Candida albicans Rho family GTPase (RHO3)

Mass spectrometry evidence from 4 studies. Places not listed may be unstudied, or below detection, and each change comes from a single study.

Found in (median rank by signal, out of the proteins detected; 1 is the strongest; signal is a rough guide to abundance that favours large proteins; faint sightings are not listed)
- cultured cells  rank 1400 of 3600 (3 studies, 1200 to 1600)
- bone marrow-derived macrophages (Mus musculus with Candida albicans)  rank 3300 of 9300 (1 study)

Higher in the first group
- Candida albicans SC5314 cells | Lee medium vs YNB minimal medium | 2.4× (n=4)